**Protein content of single human HEK293 cells digested at two reaction temperatures (1 to 299 of 3592)**

Individual HEK293 cells, a human embryonic kidney line, were sorted by flow cytometry into 384-well plates. Each cell was lysed and digested to peptides in a single step and analysed by mass spectrometry without labels. Cells processed at 37 °C and at 50 °C are pooled here to give a general picture of the single-cell proteome.

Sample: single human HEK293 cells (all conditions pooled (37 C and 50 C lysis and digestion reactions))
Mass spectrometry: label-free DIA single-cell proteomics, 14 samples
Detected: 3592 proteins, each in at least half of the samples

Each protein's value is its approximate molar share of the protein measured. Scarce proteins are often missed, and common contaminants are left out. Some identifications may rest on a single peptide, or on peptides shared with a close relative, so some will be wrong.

gene,description,amount (ppm),found_in
H2AC6,Histone H2A type 1-C,58000,10/14
H4C1,Histone H4,43000,7/14
PPIA,Peptidyl-prolyl cis-trans isomerase A,23000,14/14
TXN,Thioredoxin,19000,14/14
HSPE1,"10 kDa heat shock protein, mitochondrial",12000,12/14
PRDX1,Peroxiredoxin-1,11000,13/14
RPS25,Small ribosomal subunit protein eS25,11000,14/14
PFN1,Profilin-1,11000,11/14
RPL13,Large ribosomal subunit protein eL13,11000,11/14
HNRNPA2B1,Heterogeneous nuclear ribonucleoproteins A2/B1,9800,13/14
RPLP2,Large ribosomal subunit protein P2,9000,12/14
HMGN2,Non-histone chromosomal protein HMG-17,8700,12/14
GAPDH,Glyceraldehyde-3-phosphate dehydrogenase,8100,12/14
RAN,GTP-binding nuclear protein Ran,8000,12/14
RPL22,Large ribosomal subunit protein eL22,8000,14/14
RPL27A,Large ribosomal subunit protein uL15,7500,14/14
LDHA,L-lactate dehydrogenase A chain,7300,13/14
EEF1A2,Elongation factor 1-alpha 2,7300,10/14
ENO1,Alpha-enolase,7200,9/14
CKB,Creatine kinase B-type,6700,10/14
RPL38,Large ribosomal subunit protein eL38,6500,14/14
RPL34,Large ribosomal subunit protein eL34,5900,14/14
CA2,Carbonic anhydrase 2,5800,11/14
HNRNPA1,Heterogeneous nuclear ribonucleoprotein A1,5500,8/14
RPL18,Large ribosomal subunit protein eL18,5200,10/14
TMSB10,Thymosin beta-10,5200,11/14
CFL1,Cofilin-1,5200,13/14
NPM1,Nucleophosmin,5200,7/14
RPL27,Large ribosomal subunit protein eL27,5100,14/14
TAGLN2,Transgelin-2,5000,11/14
RPL26,Large ribosomal subunit protein uL24,4900,13/14
RPL35,Large ribosomal subunit protein uL29,4600,14/14
LDHB,L-lactate dehydrogenase B chain,4600,8/14
YWHAZ,14-3-3 protein zeta/delta,4600,13/14
RPL6,Large ribosomal subunit protein eL6,4400,10/14
RPL7A,Large ribosomal subunit protein eL8,4400,10/14
NME1,Nucleoside diphosphate kinase A,4100,13/14
RPL28,Large ribosomal subunit protein eL28,4000,13/14
RPS28,Small ribosomal subunit protein eS28,4000,14/14
RPL8,Large ribosomal subunit protein uL2,3900,11/14
RPS9,Small ribosomal subunit protein uS4,3900,7/14
PRDX6,Peroxiredoxin-6,3800,13/14
YWHAE,14-3-3 protein epsilon,3800,8/14
HSP90AA1,Heat shock protein HSP 90-alpha,3800,13/14
SUB1,Activated RNA polymerase II transcriptional coactivator p15,3800,12/14
SET,Protein SET,3700,13/14
RPS8,Small ribosomal subunit protein eS8,3700,11/14
EIF5A,Eukaryotic translation initiation factor 5A-1,3700,13/14
PGK1,Phosphoglycerate kinase 1,3600,14/14
RPS16,Small ribosomal subunit protein uS9,3300,7/14
RPS19,Small ribosomal subunit protein eS19,3300,11/14
RPL10A,Large ribosomal subunit protein uL1,3200,9/14
TUBB,Tubulin beta chain,3200,14/14
SUMO2,Small ubiquitin-related modifier 2,3200,14/14
STMN1,Stathmin,3200,12/14
RPL17,Large ribosomal subunit protein uL22,3100,13/14
TUBB4B,Tubulin beta-4B chain,3100,7/14
RPL30,Large ribosomal subunit protein eL30,3100,14/14
RPS3,Small ribosomal subunit protein uS3,3000,8/14
EIF4A1,Eukaryotic initiation factor 4A-I,3000,8/14
RPS20,Small ribosomal subunit protein uS10,3000,7/14
YWHAB,14-3-3 protein beta/alpha,3000,7/14
PHGDH,D-3-phosphoglycerate dehydrogenase,2900,11/14
RPL15,Large ribosomal subunit protein eL15,2900,13/14
SRSF3,Serine/arginine-rich splicing factor 3,2900,14/14
HSPA8,Heat shock cognate 71 kDa protein,2700,11/14
RPL36A,Large ribosomal subunit protein eL42,2700,13/14
PHB1,Prohibitin 1,2700,14/14
RPS3A,Small ribosomal subunit protein eS1,2700,13/14
TBCA,Tubulin-specific chaperone A,2600,9/14
RPS27,Small ribosomal subunit protein eS27,2600,14/14
RPS13,Small ribosomal subunit protein uS15,2600,9/14
RPL12,Large ribosomal subunit protein uL11,2500,14/14
ANP32A,Acidic leucine-rich nuclear phosphoprotein 32 family member A,2500,11/14
RPL9,Large ribosomal subunit protein uL6,2500,14/14
ARF1,ADP-ribosylation factor 1,2500,13/14
RPS18,Small ribosomal subunit protein uS13,2500,14/14
PPIB,Peptidyl-prolyl cis-trans isomerase B,2400,12/14
PA2G4,Proliferation-associated protein 2G4,2400,12/14
GLO1,Lactoylglutathione lyase,2400,14/14
RPS11,Small ribosomal subunit protein uS17,2400,10/14
RPS15,Small ribosomal subunit protein uS19,2300,11/14
RPL11,Large ribosomal subunit protein uL5,2300,14/14
EEF1B2,Elongation factor 1-beta,2300,12/14
FUS,RNA-binding protein FUS,2300,13/14
RPL35A,Large ribosomal subunit protein eL33,2300,11/14
EEF1A1,Elongation factor 1-alpha 1,2300,11/14
CSTB,Cystatin-B,2200,14/14
RPL23,Large ribosomal subunit protein uL14,2200,13/14
RPSA,Small ribosomal subunit protein uS2,2100,8/14
RPL14,Large ribosomal subunit protein eL14,2100,14/14
SRSF7,Serine/arginine-rich splicing factor 7,2100,14/14
TMA7,Translation machinery-associated protein 7,2100,11/14
RPL23A,Large ribosomal subunit protein uL23,2000,8/14
RPL7,Large ribosomal subunit protein uL30,2000,7/14
RPS14,Small ribosomal subunit protein uS11,2000,14/14
SNRPD2,Small nuclear ribonucleoprotein Sm D2,2000,14/14
SNRPD3,Small nuclear ribonucleoprotein Sm D3,1900,14/14
ATG3,Ubiquitin-like-conjugating enzyme ATG3,1900,14/14
RPL3,Large ribosomal subunit protein uL3,1900,9/14
HMGN1,Non-histone chromosomal protein HMG-14,1900,8/14
PCNA,Proliferating cell nuclear antigen,1900,10/14
RPL13A,Large ribosomal subunit protein uL13,1800,12/14
CCT8,T-complex protein 1 subunit theta,1800,9/14
NEDD8,Ubiquitin-like protein NEDD8,1800,13/14
ERH,Enhancer of rudimentary homolog,1800,10/14
CACYBP,Calcyclin-binding protein,1800,9/14
RPL4,Large ribosomal subunit protein uL4,1800,8/14
YBX3,Y-box-binding protein 3,1700,13/14
RPL31,Large ribosomal subunit protein eL31,1700,11/14
RPS4X,"Small ribosomal subunit protein eS4, X isoform",1700,7/14
MARCKSL1,MARCKS-related protein,1700,14/14
HNRNPC,Heterogeneous nuclear ribonucleoproteins C1/C2,1700,7/14
SRSF1,Serine/arginine-rich splicing factor 1,1700,13/14
RPS12,Small ribosomal subunit protein eS12,1700,14/14
COX5B,"Cytochrome c oxidase subunit 5B, mitochondrial",1700,14/14
NUDC,Nuclear migration protein nudC,1600,12/14
COX6C,Cytochrome c oxidase subunit 6C,1600,14/14
RPLP0,Large ribosomal subunit protein uL10,1600,12/14
PDIA3,Protein disulfide-isomerase A3,1600,9/14
RBBP4,Histone-binding protein RBBP4,1600,12/14
RAP1B,Ras-related protein Rap-1b,1500,14/14
FAU,Ubiquitin-like FUBI-ribosomal protein eS30 fusion protein,1500,9/14
PRDX3,"Thioredoxin-dependent peroxide reductase, mitochondrial",1500,13/14
RPL21,Large ribosomal subunit protein eL21,1500,11/14
ST13,Hsc70-interacting protein,1400,14/14
RAB7A,Ras-related protein Rab-7a,1400,14/14
VDAC1,Non-selective voltage-gated ion channel VDAC1,1400,10/14
KHDRBS1,"KH domain-containing, RNA-binding, signal transduction-associated protein 1",1400,14/14
RANBP1,Ran-specific GTPase-activating protein,1300,13/14
AK2,"Adenylate kinase 2, mitochondrial",1300,10/14
FKBP1A,Peptidyl-prolyl cis-trans isomerase FKBP1A,1300,14/14
COX4I1,"Cytochrome c oxidase subunit 4 isoform 1, mitochondrial",1300,14/14
PTGES3,Prostaglandin E synthase 3,1300,13/14
FABP5,Fatty acid-binding protein 5,1300,13/14
VDAC2,Non-selective voltage-gated ion channel VDAC2,1300,11/14
SNRPD1,Small nuclear ribonucleoprotein Sm D1,1300,12/14
HNRNPAB,Heterogeneous nuclear ribonucleoprotein A/B,1300,12/14
EEF1G,Elongation factor 1-gamma,1300,9/14
DDX17,Probable ATP-dependent RNA helicase DDX17,1300,9/14
BANF1,Barrier-to-autointegration factor,1200,11/14
RAB11B,Ras-related protein Rab-11B,1200,12/14
CIRBP,Cold-inducible RNA-binding protein,1200,13/14
SYNCRIP,Heterogeneous nuclear ribonucleoprotein Q,1200,12/14
PHB2,Prohibitin-2,1200,11/14
TUFM,"Elongation factor Tu, mitochondrial",1200,11/14
GSTP1,Glutathione S-transferase P,1200,12/14
PPA1,Inorganic pyrophosphatase,1200,11/14
EIF4H,Eukaryotic translation initiation factor 4H,1200,14/14
RBM8A,RNA-binding protein 8A,1200,11/14
RSL1D1,Ribosomal L1 domain-containing protein 1,1200,14/14
HMGB1,High mobility group protein B1,1100,11/14
PGRMC1,Membrane-associated progesterone receptor component 1,1100,14/14
HNRNPM,Heterogeneous nuclear ribonucleoprotein M,1100,9/14
C1QBP,"Complement component 1 Q subcomponent-binding protein, mitochondrial",1100,11/14
H2AC21,Histone H2A type 2-B,1100,10/14
RPS23,Small ribosomal subunit protein uS12,1100,14/14
EEF1D,Elongation factor 1-delta,1100,11/14
AHCY,Adenosylhomocysteinase,1100,11/14
RPL36,Large ribosomal subunit protein eL36,1100,9/14
PAICS,Bifunctional phosphoribosylaminoimidazole carboxylase/phosphoribosylaminoimidazole succinocarboxamide synthetase,1000,9/14
PEBP1,Phosphatidylethanolamine-binding protein 1,1000,14/14
LRRC59,Leucine-rich repeat-containing protein 59,1000,13/14
PDAP1,28 kDa heat- and acid-stable phosphoprotein,1000,12/14
TPM3,Tropomyosin alpha-3 chain,1000,14/14
ELAVL1,ELAV-like protein 1,1000,14/14
MACROH2A1,Core histone macro-H2A.1,1000,11/14
YARS1,"Tyrosine--tRNA ligase, cytoplasmic",1000,13/14
PDCD5,Programmed cell death protein 5,990,14/14
ALYREF,THO complex subunit 4,990,14/14
GDI2,Rab GDP dissociation inhibitor beta,980,11/14
PTBP3,Polypyrimidine tract-binding protein 3,980,14/14
RACK1,Small ribosomal subunit protein RACK1,980,14/14
YWHAQ,14-3-3 protein theta,960,13/14
MDH1,"Malate dehydrogenase, cytoplasmic",940,11/14
PSAT1,Phosphoserine aminotransferase,930,11/14
PRKCSH,Glucosidase 2 subunit beta,930,11/14
U2AF2,Splicing factor U2AF 65 kDa subunit,910,13/14
SSR4,Translocon-associated protein subunit delta,910,14/14
RPL5,Large ribosomal subunit protein uL18,900,8/14
MARCKS,Myristoylated alanine-rich C-kinase substrate,890,12/14
UBE2M,NEDD8-conjugating enzyme Ubc12,890,10/14
MYL6,Myosin light polypeptide 6,880,11/14
SUMO1,Small ubiquitin-related modifier 1,880,12/14
SRM,Spermidine synthase,870,14/14
TPM4,Tropomyosin alpha-4 chain,870,14/14
RBM3,RNA-binding protein 3,860,14/14
IMPDH2,Inosine-5'-monophosphate dehydrogenase 2,860,8/14
RCC1,Regulator of chromosome condensation,860,12/14
ATP5F1C,"ATP synthase F(1) complex subunit gamma, mitochondrial",840,14/14
SRSF2,Serine/arginine-rich splicing factor 2,840,14/14
DDX39B,Spliceosome RNA helicase DDX39B,840,13/14
DNAJC8,DnaJ homolog subfamily C member 8,830,10/14
TXNDC17,Thioredoxin domain-containing protein 17,820,14/14
RUVBL2,RuvB-like 2,820,11/14
RAB1B,Ras-related protein Rab-1B,820,9/14
DCTPP1,dCTP pyrophosphatase 1,820,14/14
ATP5PD,"ATP synthase peripheral stalk subunit d, mitochondrial",820,14/14
PRDX2,Peroxiredoxin-2,810,10/14
SRSF4,Serine/arginine-rich splicing factor 4,800,13/14
PSME3,Proteasome activator complex subunit 3,800,14/14
RBMX,"RNA-binding motif protein, X chromosome",800,9/14
ANXA5,Annexin A5,790,8/14
ERP29,Endoplasmic reticulum resident protein 29,790,13/14
TPT1,Translationally-controlled tumor protein,780,13/14
FKBP4,Peptidyl-prolyl cis-trans isomerase FKBP4,770,9/14
NDUFA4,Cytochrome c oxidase subunit NDUFA4,770,14/14
ACOT7,Cytosolic acyl coenzyme A thioester hydrolase,760,14/14
HNRNPH1,Heterogeneous nuclear ribonucleoprotein H,760,10/14
P4HB,Protein disulfide-isomerase,760,9/14
SLC25A3,Solute carrier family 25 member 3,750,13/14
UBE2V2,Ubiquitin-conjugating enzyme E2 variant 2,750,13/14
RBBP7,Histone-binding protein RBBP7,740,13/14
RPS29,Small ribosomal subunit protein uS14,730,8/14
S100A13,Protein S100-A13,730,14/14
PIN4,Peptidyl-prolyl cis-trans isomerase NIMA-interacting 4,720,12/14
VDAC3,Non-selective voltage-gated ion channel VDAC3,720,14/14
SRP9,Signal recognition particle 9 kDa protein,720,14/14
EIF3I,Eukaryotic translation initiation factor 3 subunit I,710,14/14
TPI1,Triosephosphate isomerase,710,12/14
DDX39A,ATP-dependent RNA helicase DDX39A,700,8/14
TMED10,Transmembrane emp24 domain-containing protein 10,690,14/14
ATP5F1D,"ATP synthase F(1) complex subunit delta, mitochondrial",690,14/14
RPL37,Large ribosomal subunit protein eL37,690,14/14
H1-4,Histone H1.4,690,14/14
LMNB1,Lamin-B1,690,9/14
TALDO1,Transaldolase,680,9/14
RAD23A,UV excision repair protein RAD23 homolog A,680,12/14
MAGOHB,Protein mago nashi homolog 2,680,11/14
STOML2,"Stomatin-like protein 2, mitochondrial",680,11/14
SRP14,Signal recognition particle 14 kDa protein,670,13/14
CDC37,Hsp90 co-chaperone Cdc37,670,9/14
RPS21,Small ribosomal subunit protein eS21,660,7/14
ENO3,Beta-enolase,660,13/14
MAPRE1,Microtubule-associated protein RP/EB family member 1,660,12/14
DHCR7,7-dehydrocholesterol reductase,650,12/14
PLS3,Plastin-3,650,9/14
TCP1,T-complex protein 1 subunit alpha,640,7/14
CBX3,Chromobox protein homolog 3,640,13/14
SHMT2,"Serine hydroxymethyltransferase, mitochondrial",640,12/14
SLIRP,"SRA stem-loop-interacting RNA-binding protein, mitochondrial",630,13/14
RPL36AL,Ribosomal protein eL42-like,630,14/14
APEX1,DNA repair nuclease/redox regulator APEX1,630,12/14
BSG,Basigin,630,12/14
SARNP,SAP domain-containing ribonucleoprotein,630,12/14
PFDN1,Prefoldin subunit 1,630,13/14
CALU,Calumenin,630,11/14
PSMA7,Proteasome subunit alpha type-7,630,13/14
HSPA4,Heat shock 70 kDa protein 4,620,9/14
AKR1B1,Aldo-keto reductase family 1 member B1,620,13/14
GLRX3,Glutaredoxin-3,620,13/14
SRSF9,Serine/arginine-rich splicing factor 9,620,13/14
RPL18A,Large ribosomal subunit protein eL20,620,11/14
ATP5PO,"ATP synthase peripheral stalk subunit OSCP, mitochondrial",610,12/14
SNRPE,Small nuclear ribonucleoprotein E,610,11/14
NAA50,N-alpha-acetyltransferase 50,610,12/14
CCT4,T-complex protein 1 subunit delta,610,9/14
SNU13,NHP2-like protein 1,600,14/14
SAP18,Histone deacetylase complex subunit SAP18,600,12/14
NASP,Nuclear autoantigenic sperm protein,600,8/14
HNRNPA3,Heterogeneous nuclear ribonucleoprotein A3,600,8/14
TRIR,Telomerase RNA component interacting RNase,590,12/14
UBE2L3,Ubiquitin-conjugating enzyme E2 L3,580,13/14
RTCB,RNA-splicing ligase RtcB homolog,580,14/14
SF3B6,Splicing factor 3B subunit 6,580,14/14
RPS15A,Small ribosomal subunit protein uS8,580,9/14
MTPN,Myotrophin,580,14/14
SNRPB2,U2 small nuclear ribonucleoprotein B'',570,13/14
DDX21,Nucleolar RNA helicase 2,570,7/14
RAB5A,Ras-related protein Rab-5A,570,10/14
SNRPC,U1 small nuclear ribonucleoprotein C,570,13/14
FDPS,Farnesyl pyrophosphate synthase,570,14/14
GNB1,Guanine nucleotide-binding protein G(I)/G(S)/G(T) subunit beta-1,570,14/14
HPRT1,Hypoxanthine-guanine phosphoribosyltransferase,560,11/14
ARHGDIA,Rho GDP-dissociation inhibitor 1,560,13/14
GPI,Glucose-6-phosphate isomerase,560,13/14
RCC2,Protein RCC2,550,14/14
KPNA2,Importin subunit alpha-1,550,14/14
RUVBL1,RuvB-like 1,550,7/14
ASNS,Asparagine synthetase [glutamine-hydrolyzing],550,13/14
MIF,Macrophage migration inhibitory factor,550,14/14
ARPC4,Actin-related protein 2/3 complex subunit 4,540,14/14
CAPZA1,F-actin-capping protein subunit alpha-1,540,13/14
MRPL12,Large ribosomal subunit protein bL12m,540,11/14
PGM1,Phosphoglucomutase-1,540,13/14
COPZ1,Coatomer subunit zeta-1,530,14/14
HNRNPD,Heterogeneous nuclear ribonucleoprotein D0,520,8/14
PCBP2,Poly(rC)-binding protein 2,520,11/14
PRPF19,Pre-mRNA-processing factor 19,520,9/14
HSPA2,Heat shock-related 70 kDa protein 2,510,11/14
SEC61B,Protein transport protein Sec61 subunit beta,510,14/14
JPT2,Jupiter microtubule associated homolog 2,510,14/14
BUB3,Mitotic checkpoint protein BUB3,510,13/14
GLUD1,"Glutamate dehydrogenase 1, mitochondrial",510,12/14
MATR3,Matrin-3,500,9/14
APRT,Adenine phosphoribosyltransferase,500,14/14
RPA2,Replication protein A 32 kDa subunit,500,12/14
TMEM109,Voltage-gated monoatomic cation channel TMEM109,500,14/14
RCN1,Reticulocalbin-1,500,12/14

Core histones H2A and H4 rank highest, followed by small, abundant cytosolic proteins such as cyclophilin A, thioredoxin and profilin-1, and by many ribosomal proteins. Creatine kinase B and elongation factor 1-alpha 2 also rank high, which fits the known neuron-like features of HEK293 cells.